Red leaf lettuce leaf metabolites after one day of blue (470 nm) LED versus white fluorescent light

Red leaf lettuce seedlings raised under white fluorescent light were given one day of either a narrow-band blue LED peaking at 470 nm or continued white fluorescent light, both at 300 µmol/(m2 s). The third leaf was analysed by GC-TOF mass spectrometry of derivatized extracts. Blue light acts through cryptochrome and phototropin photoreceptors and is a known inducer of flavonoid and anthocyanin synthesis.

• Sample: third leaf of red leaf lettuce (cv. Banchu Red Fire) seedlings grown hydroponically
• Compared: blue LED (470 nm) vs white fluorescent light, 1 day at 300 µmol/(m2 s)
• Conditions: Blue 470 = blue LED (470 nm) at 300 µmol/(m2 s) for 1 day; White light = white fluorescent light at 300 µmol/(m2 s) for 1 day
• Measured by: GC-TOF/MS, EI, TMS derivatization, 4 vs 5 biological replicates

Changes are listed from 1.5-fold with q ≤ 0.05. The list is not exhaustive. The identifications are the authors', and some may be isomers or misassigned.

Of 105 compounds tested, 2 were higher and 6 lower in “Blue 470” than in “White light”.

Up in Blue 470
• Nicotinic acid  3-fold, q=0.003
• Aspartic acid  1.8-fold, q=0.003

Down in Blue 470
• Trehalose  6.9-fold, q=0.02
• Glyceric acid  2.6-fold, q=0.03
• Fructose  2.1-fold, q=0.004
• Ribitol  1.9-fold, q=0.002
• Glucose 6-phosphate  1.8-fold, q=0.0005
• Fructose 6-phosphate  1.5-fold, q=0.003

Relatively few metabolites pass the strict significance test after a single day of blue light. The decreases are concentrated in sugars and sugar phosphates (trehalose, fructose, glucose 6-phosphate, fructose 6-phosphate), while nicotinic acid and aspartic acid rise.